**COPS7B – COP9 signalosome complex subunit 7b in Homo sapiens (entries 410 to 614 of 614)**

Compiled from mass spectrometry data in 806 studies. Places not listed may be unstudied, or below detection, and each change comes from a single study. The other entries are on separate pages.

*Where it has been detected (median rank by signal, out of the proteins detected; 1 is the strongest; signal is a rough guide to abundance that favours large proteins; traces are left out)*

intestinal organoid monolayers (Homo sapiens with microbial community): no. 3400 of 6300 (1 study)
MRC-5 cells: no. 2900 of 4700 (2 studies, 2300 to 3500)
white matter: no. 3500 of 6900 (1 study)
SUM159PT cells: no. 3200 of 5600 (5 studies, 1100 to 4000)
urothelial cells (Homo sapiens with BK polyomavirus): no. 3700 of 7500 (1 study)
skin: no. 3100 of 5300 (2 studies, 2600 to 3700)
articular chondrocytes: no. 3600 of 7200 (1 study)
NIH:OVCAR-3 cells: no. 3000 of 4900 (1 study)
SW480 cells: no. 3700 of 7400 (6 studies, 1600 to 4100)
SK-BR-3 cells: no. 3200 of 5700 (2 studies, 2800 to 3600)
dental pulp stem cells: no. 2900 of 4400 (1 study)
valve interstitial cells: no. 3800 of 7600 (1 study)
tumor: no. 3400 of 6200 (1 study)
hESC-derived organoids: no. 3700 of 7200 (1 study)
urothelial cells: no. 3800 of 7500 (1 study)
Calu-3 cells (Homo sapiens with Severe acute respiratory syndrome coronavirus 2): no. 3800 of 7400 (4 studies, 2100 to 4500)
acute myeloid leukemia cells: no. 2900 of 4300 (1 study)
ovarian clear cell carcinoma cells: no. 3400 of 6100 (1 study)
coronary artery endothelial cells: no. 3000 of 4700 (3 studies, 2100 to 3200)
Hs 578T cells: no. 3300 of 5500 (1 study)
pancreatic tumor: no. 4000 of 8200 (2 studies, 4000 to 4100)
RCC4 cells: no. 3500 of 6300 (1 study)
SU.86.86 cells: no. 4000 of 7900 (1 study)
gastric cancer cell lines: no. 3900 of 7500 (1 study)
RC-K8 cells: no. 3900 of 7800 (1 study)
BT-474 cells: no. 3500 of 6100 (3 studies, 3300 to 3500)
MCF7 and T47D cells: no. 3800 of 7400 (1 study)
vertebra: no. 3400 of 5700 (1 study)
dermal fibroblasts: no. 3400 of 5800 (6 studies, 2400 to 4100)
Burkitt lymphoma tumor: no. 3100 of 4900 (1 study)
Calu-3 cells: no. 3900 of 7400 (2 studies, 3700 to 4000)
pancreas: no. 3000 of 4500 (2 studies, 1800 to 4300)
MRC-5 cells (Homo sapiens with Simian adenovirus Y25 with Severe acute respiratory syndrome coronavirus 2): no. 3500 of 5900 (1 study)
LM3 cells: no. 3300 of 5300 (1 study)
HFF-1 cells (Homo sapiens with Human betaherpesvirus 5): no. 3200 of 5100 (1 study)
high-grade glioma: no. 3100 of 4600 (1 study)
Ewing sarcoma xenograft tumors (Homo sapiens with Mus musculus): no. 3400 of 5600 (1 study)
LGG275 astrocytoma cells: no. 3300 of 5300 (1 study)
HEK293A cells: no. 3000 of 4400 (1 study)
HFFF-TERT fibroblasts: no. 3700 of 6400 (2 studies, 2800 to 4500)
Huh7 cells (Homo sapiens with SARS coronavirus): no. 3700 of 6500 (1 study)
IGROV1 cells: no. 3300 of 5200 (1 study)
liver metastasis: no. 3900 of 7000 (1 study)
KM12SM cells: no. 3800 of 6700 (1 study)
exocrine pancreas: no. 3800 of 6700 (1 study)
colon organoids: no. 4000 of 7500 (1 study)
lung tumor: no. 3700 of 6600 (3 studies, 2700 to 4600)
Huh7 cells (Homo sapiens with MERS coronavirus): no. 3800 of 6900 (1 study)
MDA-MB-231-LM2 cells: no. 3500 of 5600 (1 study)
cervical squamous cell carcinoma cells: no. 3700 of 6300 (1 study)
LNCaP AI cells: no. 3900 of 6700 (1 study)
HFFF-TERT fibroblasts (Homo sapiens with Vaccinia virus): no. 3800 of 6500 (2 studies, 3200 to 4400)
DKFZ-BT66 cells: no. 3600 of 5700 (1 study)
liver: no. 4100 of 7500 (2 studies, 3300 to 4900)
colorectal cancer organoids: no. 3800 of 6300 (2 studies, 3500 to 4000)
HPNE cells: no. 3300 of 4900 (1 study)
HCCLM3 cells: no. 3600 of 5800 (1 study)
KYSE-270 cells: no. 4300 of 8300 (1 study)
hippocampal graft (Homo sapiens with Mus musculus): no. 4200 of 7600 (1 study)
monocyte-derived macrophages: no. 3600 of 5800 (2 studies, 3300 to 4000)
jejunal enteroids: no. 3900 of 6700 (1 study)
cancer cell lines: no. 4000 of 6900 (2 studies, 3800 to 4100)
skull: no. 3400 of 5100 (1 study)
pancreatic islets: no. 4000 of 6900 (1 study)
heart left ventricle: no. 4000 of 6800 (2 studies, 3500 to 4400)
hepatic stellate cells: no. 3900 of 6400 (1 study)
A549-ACE2 cells (Homo sapiens with Severe acute respiratory syndrome-related coronavirus): no. 3600 of 5700 (1 study)
GAMG cells: no. 4000 of 7000 (2 studies, 3500 to 4500)
skin organoid epidermis: no. 4100 of 7100 (1 study)
Capan-2 cells: no. 3400 of 4900 (1 study)
BT-549 cells: no. 4200 of 7200 (2 studies, 3800 to 4500)
1BR3-hTERT cells: no. 4200 of 7400 (1 study)
SK-MEL-2 cells: no. 4000 of 6600 (1 study)
myocardium: no. 3800 of 6000 (1 study)
mesangial cells: no. 4100 of 6800 (1 study)
pericytes (Homo sapiens with Severe acute respiratory syndrome coronavirus 2): no. 4000 of 6500 (1 study)
GP2d cells: no. 4100 of 6700 (1 study)
SW1463 cells: no. 4600 of 8600 (1 study)
A549 cells (Homo sapiens with Influenza A virus): no. 4200 of 7100 (4 studies, 2300 to 6200)
kidney cortex: no. 3900 of 6200 (1 study)
pericytes (Homo sapiens with Human immunodeficiency virus 1 with Severe acute respiratory syndrome coronavirus 2): no. 4000 of 6500 (1 study)
HaCaT cells (Homo sapiens with Human alphaherpesvirus 1): no. 3900 of 5800 (1 study)
colorectal tumor: no. 4000 of 6100 (3 studies, 1200 to 4400)
foreskin fibroblasts: no. 4400 of 7200 (1 study)
transplanted colon organoids: no. 4300 of 6700 (1 study)
GSC456 glioblastoma stem cells: no. 4400 of 7000 (1 study)
HFFF-TERT fibroblasts (Homo sapiens with Human betaherpesvirus 5): no. 4400 of 7000 (2 studies, 3700 to 5100)
colon goblet cells: no. 4300 of 6800 (1 study)
synovial membrane: no. 4400 of 7000 (1 study)
ARPE-19 cells: no. 4300 of 6600 (2 studies, 3300 to 5300)
CD8+ CAR-T cells: no. 4200 of 6400 (1 study)
K029A cells: no. 4200 of 6300 (1 study)
LPS141 cells: no. 4400 of 6600 (1 study)
HFFF2 cells (Homo sapiens with Human betaherpesvirus 5): no. 4400 of 6800 (1 study)
HFFF2 cells: no. 4400 of 6700 (1 study)
renal proximal tubular epithelial cells (Homo sapiens with BK polyomavirus): no. 4700 of 7500 (1 study)
cancer-associated fibroblasts: no. 4500 of 6700 (2 studies, 4300 to 4700)
MAST109 cells: no. 5100 of 8700 (1 study)
fibroblasts: no. 4800 of 7500 (2 studies, 4700 to 4900)
KCNR cells: no. 5200 of 8700 (1 study)
fibroblasts (Homo sapiens with Murine respirovirus): no. 4800 of 7300 (1 study)
renal proximal tubular epithelial cells: no. 4900 of 7500 (1 study)
NCI-H929 cells: no. 5200 of 8500 (1 study)
THP-1 macrophages (Homo sapiens with Vaccinia virus): no. 5000 of 7200 (1 study)
Mast97 cells: no. 5500 of 8700 (1 study)
JJN-3 cells: no. 5500 of 8400 (1 study)
BT-20 cells: no. 5600 of 8100 (1 study)

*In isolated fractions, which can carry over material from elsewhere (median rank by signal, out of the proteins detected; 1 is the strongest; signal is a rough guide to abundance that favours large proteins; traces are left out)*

HEK293T cells, lysosomes: no. 220 of 2700 (1 study)
LNCaP cells, extracellular vesicles: no. 820 of 3800 (1 study)
HEK293F cells, cytoplasm: no. 1100 of 5700 (1 study)
NGP cells, plasma membrane: no. 1100 of 5500 (1 study)
NBL-S cells, plasma membrane: no. 1300 of 4800 (1 study)
neuroblastoma xenograft, plasma membrane: no. 1300 of 4400 (1 study)
IMR-90 cells, soluble fraction: no. 2000 of 7100 (1 study)

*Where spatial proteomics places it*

cytosol: U2OS cells, HEK293 cells, iNeurons, CFBE41o- cells, A549 cells

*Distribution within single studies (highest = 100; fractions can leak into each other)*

HCC1569 cells 100, HCC1187 cells 66, MCF7 cells 59, BT-549 cells 57, down to HCC1954 cells 40
MDA-MB-157 cells 100, CAL-51 cells 81, HCC38 cells 78, T47D cells 76, down to BT-20 cells 55
liver sinusoidal endothelial cells 100, hepatic stellate cells 51, Kupffer cells 38
NB4 cells 100, SET-2 cells 98, SIG-M5 cells 90, OCI-AML5 cells 88, down to Kasumi-1 cells 46
TT cells 100, COR-L24 cells 75, SU.86.86 cells 31, KYSE-270 cells 24
Jurkat cells 100, SK-N-AS cells 98, HEK293T cells 83, CAL-33 cells 42
adipocytes 100, white adipose tissue 54, stromal vascular fraction 32
SNU-182 cells 100, HepG2 cells 94, HuH-6 cells 82, SNU-387 cells 74, down to PLC/PRF/5 cells 29
Jurkat cells 100, K562 cells 97, SK-MEL-147 cells 94, BLM cells 85, down to NCI-H2030 cells 48
SNU-182 cells 100, PH5CM-LTb1 cells 96, HepG2 cells 94, Huh-6 cells 82, down to PLC/PRF/5 cells 29
A2780 cells 100, CaOV3 cells 94, KURAMOCHI cells 93, ES-2 cells 75, down to JHOC-5 cells 43
fractions of neural stem cells: whole 100, cytosol 98, nucleus 47

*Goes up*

human 22Rv1 prostate cancer cells; PeS-9 (4 µM, 48 h) vs DMSO vehicle: 1.6-fold (n=3)
human 22Rv1 prostate cancer cells vs human RWPE-1 benign prostate epithelial cells; 22Rv1 prostate cancer cells vs benign RWPE-1 cells, both in MEM: 1.9-fold (n=3)
human Calu-3 cells; SARS-CoV-2 infection (24 h) vs mock: 1.3-fold (n=3)
cultured human cells; FBL knockdown vs scrambled control, 96 h: 1.4-fold (n=3)
human HEK293T cells; MG132 vs DMSO in complete medium: 1.5-fold (n=4)
human HEK293T cells; MG132 vs DMSO in cysteine-free medium: 1.5-fold (n=4)
immature hepatocytes (day 16 of differentiation) derived from human embryonic stem cells; HNF4A DNA-binding domain deletion vs wild type, at day 16: 1.8-fold (n=4)
proliferative early-passage human IMR90 lung fibroblasts; Inflachromene (5 days) vs untreated: 1.6-fold (n=3)
human iPSC-derived NGN2-induced glial-free excitatory neurons (igNeurons) differentiated from iPSCs; 9 days of differentiation vs undifferentiated iPSCs: 1.6-fold (n=3)
human iPSC-derived cells carrying doxycycline-inducible NGN2, cultured feeder-free; day 7 of neuronal induction vs undifferentiated iPSCs: 1.6-fold (n=3)
human iPSC-derived cells carrying doxycycline-inducible NGN2, cultured feeder-free; day 14 of neuronal induction vs undifferentiated iPSCs: 1.7-fold (n=3)
human induced pluripotent stem cells 201B7 vs human dermal fibroblasts HDF1388 in culture; iPSC 201B7 vs parental dermal fibroblasts: 1.9-fold (n=3)
human KOLF2.1J iPSCs differentiated into neurons in culture; day 10 of neuronal differentiation vs undifferentiated iPSCs: 1.8-fold (n=5)
human KOLF2.1J iPSCs differentiated into neurons in culture; day 14 of neuronal differentiation vs undifferentiated iPSCs: 1.9-fold (n=5)
human KOLF2.1J iPSCs differentiated into neurons in culture; day 21 of neuronal differentiation vs undifferentiated iPSCs: 1.9-fold (n=5)
human KOLF2.1J iPSCs differentiated into neurons in culture; day 28 of neuronal differentiation vs undifferentiated iPSCs: 1.8-fold (n=5)
human NGN3-inducible iPSC-derived neurons (NGN3m line) differentiated in culture; day 3 vs day 0 of doxycycline-induced NGN3 differentiation: 1.7-fold (n=3)
lysosomes isolated by Lyso-IP from human K562 CRISPRi cells (total lysosomal extract); ATP6V1E1 knockdown vs non-targeting control: 1.4-fold (n=3)
human K562 chronic myeloid leukemia cells and their imatinib-resistant derivative ImR; imatinib-resistant ImR vs parental K562, both drug-free: 1.8-fold (n=4)
human K562 cells stably transduced with a lentiviral vector; LIN28A overexpression vs empty vector: 1.3-fold (n=3)
liver tissue from patients with hepatocellular carcinoma; hepatocellular carcinoma tumor vs adjacent non-tumor tissue: 2.4-fold (n=124)
liver tissue of hepatocellular carcinoma patients; hepatocellular carcinoma tumor vs matched adjacent non-tumor tissue: 2.2-fold (n=8)
formalin-fixed paraffin-embedded pancreas tissue from people; pancreatoblastoma vs normal: 1.7-fold (n=9)
human PC3 prostate cancer cells vs human RWPE-1 benign prostate epithelial cells; PC3 prostate cancer cells vs benign RWPE-1 cells, both in MEM: 1.8-fold (n=3)
human erythrocytes isolated from peripheral blood vs human circulating reticulocytes isolated from peripheral blood; erythrocytes vs circulating reticulocytes: 2.3-fold (n=4)
human SW620 colorectal adenocarcinoma cells vs human SW480 colorectal adenocarcinoma cells; SW620 vs SW480 cells: 1.4-fold (n=3)

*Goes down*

human A549 cells; influenza A virus infection (18 h) vs mock: 2.9-fold (n=3)
human ASC/TERT1 adipose-derived mesenchymal stem cells carrying a control shRNA vector; osteogenic induction for 14 days vs growth medium (day 0), control shRNA cells: 1.7-fold (n=3)
primary B cells isolated from human peripheral blood and cultured; EBV infection (28 days) vs uninfected: 1.3-fold (n=3)
human BT-549 breast cancer cells vs human MCF-10A breast epithelial cells; BT-549 triple-negative breast cancer cells vs non-tumorigenic MCF-10A cells: 2.4-fold (n=9)
human HCT116 colorectal cancer cells; CSC-enriched spheroids in serum-free 3D culture vs adherent parental cells in serum-containing medium: 1.9-fold (n=3)
human HEK293T cells; cPDS vs untreated: 1.6-fold (n=5)
lysosomes purified from human HEK293T cells; LYSET knockout vs wild type: 1.8-fold (n=3)
human induced pluripotent stem cells undergoing hepatogenic differentiation; day 20 of HC3X differentiation vs day 0 undifferentiated: 1.8-fold (n=4)
human HMC3 microglial cells; narciclasine (24 h) vs DMSO: 1.6-fold (n=3)
human HMC3 microglial cells; Torin2 (24 h) vs DMSO: 1.5-fold (n=3)
human HT-1080 fibrosarcoma cells; miR-940 overexpression vs control pre-miR transfection: 1.6-fold (n=4)
human IMR-32 neuroblastoma cells stably transduced with shRNA lentivirus; PHLDA1 silencing vs control shRNA: 1.7-fold (n=5)
human NGN3-inducible iPSC-derived neurons (NGN3m line) differentiated in culture; day 5 vs day 3 of doxycycline-induced NGN3 differentiation: 1.8-fold (n=3)
human Ff-I01 iPSCs differentiated into hepatocyte-like cells in 2D culture; day 7 of differentiation vs day 0 iPSCs: 1.7-fold (n=3)
human Ff-I01 iPSCs differentiated into hepatocyte-like cells in 2D culture; day 9 of differentiation vs day 0 iPSCs: 1.4-fold (n=3)
human Ff-I01 iPSCs differentiated into hepatocyte-like cells in 2D culture; day 11 of differentiation vs day 0 iPSCs: 1.6-fold (n=3)
human Ff-I01 iPSCs differentiated into hepatocyte-like cells in 2D culture; day 13 of differentiation vs day 0 iPSCs: 1.9-fold (n=3); this study has 2 more such comparisons
monocyte-derived myeloid cells from healthy human blood donors vs monocytes from healthy human blood donors; M1 macrophages vs monocytes: 3.4-fold (n=3)
monocyte-derived myeloid cells from healthy human blood donors vs monocytes from healthy human blood donors; M2 macrophages vs monocytes: 2.3-fold (n=3)
human MDA-MB-231 breast cancer cells vs human MCF-10A breast epithelial cells; MDA-MB-231 triple-negative breast cancer cells vs non-tumorigenic MCF-10A cells: 2.4-fold (n=9)
pancreatic cells differentiated in vitro from human embryonic stem cell line HUES8; day 59 duct-like organoids vs day 13 pancreatic progenitors: 1.3-fold (n=3)
human SKOV3 ovarian cancer cells; PIK3R2 siRNA vs nonspecific siRNA: 1.6-fold (n=3)
human SKOV3-IP1 ovarian cancer cells; 500 nM decitabine vs untreated: 2.3-fold (n=3)
human SUM159 breast cancer cells; MZ1-resistant vs parental: 1.7-fold (n=4)
culture supernatant of human U937 cells; TNF plus Smac mimetic plus IDN-6556 (3 h) vs untreated: 3.2-fold (n=4)

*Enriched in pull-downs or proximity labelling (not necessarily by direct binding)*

anti-V5 pull-downs from human COV318 ovarian cancer cells; V5-CT45 pull-down vs V5 alone: quantified only in COV318 V5-CT45 (n=3)
streptavidin pull-downs of biotinylated proteins from cultured human epithelial cells expressing BioID2 constructs; BioID2-CRBN pull-down vs control: quantified only in BioID2-CRBN (n=5)
GFP-Trap pull-downs from chromatin-enriched extracts of human HCT116 cells; CSA-mClover pull-down vs untagged parental cell pull-down: 49-fold (n=6)
GFP-Trap pull-downs from chromatin-enriched extracts of human HCT116 cells; CSA-mClover pull-down vs untagged parental cell pull-down, untreated cells: 64-fold (n=2)
GFP-Trap pull-downs from chromatin-enriched extracts of human HCT116 cells; CSA-mClover pull-down vs untagged parental cell pull-down, UV-irradiated cells: 19-fold (n=2)
Strep-Tactin pull-downs from human HEK293T cell lysate; ubiquitin pull-down vs empty beads: 4.9-fold (n=3)
Strep-tag pull-downs from human HEK293T cell lysate with recombinant H1.2 bait vs Strep-tag pull-downs from human HEK293T cell lysate with no bait protein; H1.2 pull-down vs beads only: 4.3-fold (n=3)
Strep-Tactin pull-downs from human HEK293T whole cell extract; Strep-tagged ubiquitin pull-down vs empty beads: 3.7-fold (n=3)
streptavidin pull-downs from human HEK293T (Flp-In T-REx 293) cells with tetracycline-induced expression of the biotin ligase BirA*, grown with biotin; PSMA4-BirA* pull-down vs BirA* alone: 8.7-fold (n=4)
anti-V5 pull-downs from human OVCAR5 ovarian cancer cells; V5-CT45 pull-down vs V5 alone: quantified only in OVCAR5 V5-CT45 (n=3)
streptavidin pull-downs from human RPMI8226 cells expressing TurboID-CSN5; TurboID-CSN5 with biotin vs without biotin: 15-fold (n=3)

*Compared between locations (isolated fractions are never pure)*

Homo sapiens; embryonal carcinoma cells vs foreskin fibroblasts: quantified only in EC cells (n=3)
Homo sapiens; primary adipocytes vs stromal vascular fraction: 3.1-fold higher (n=7)
Homo sapiens CD4+ T cells; nucleus vs cytosol, resting cells: 2.7-fold lower (n=3)
Homo sapiens CD4+ T cells; membrane/organelle fraction vs cytosol, resting cells: 1.7-fold lower (n=3)
Homo sapiens; embryonic stem cells vs foreskin fibroblasts: quantified only in hESCs (n=3)
laser-microdissected epithelial cells from human fallopian tube lesions and high-grade serous carcinoma; FOXJ1-positive vs FOXJ1-negative epithelium: 1.7-fold lower (n=25)
Homo sapiens; fibroblasts vs iPSCs: 1.4-fold lower (n=3)
Homo sapiens HEK293F cells; nuclear fraction vs cytoplasmic fraction: 2.1-fold lower (n=4)
human HEK293T cells expressing cleavable epitope-tagged REEP5; microsomes vs cell lysate: 1.6-fold lower (n=3)
Homo sapiens; HT-29 cells vs iPSCs: 1.4-fold higher (n=3)
Homo sapiens; KURAMOCHI vs NIHOVCAR3 cells: 1.7-fold higher (n=6)
human neural stem cells; nucleus vs whole cell input: 1.9-fold lower (n=4)
human neural stem cells; nucleus vs cytosol: 2-fold lower (n=4)
Homo sapiens; hSYN1::dTomato+ neurons vs SOX2::EGFP+ progenitors at day 120: 1.3-fold higher (n=3)

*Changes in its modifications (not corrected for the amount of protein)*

S225 phosphorylation (Q9H9Q2): human cardiac myocytes (HCM) in culture; 10% serum (10 min) vs untreated: 97-fold higher (n=4)
S225 phosphorylation (Q9H9Q2): human ML-1 cells; 10% serum (10 min) vs untreated: 140-fold higher (n=4)